## RPL9 (Large ribosomal subunit protein uL6), Felis catus

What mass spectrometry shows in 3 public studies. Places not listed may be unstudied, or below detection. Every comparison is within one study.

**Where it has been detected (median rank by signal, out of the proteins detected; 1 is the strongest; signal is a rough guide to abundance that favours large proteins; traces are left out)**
oocytes: #660 of 3200 (1 study)
blood serum: #890 of 1600 (1 study)
renal medulla: #1400 of 2400 (1 study)
renal cortex: #1500 of 2600 (1 study)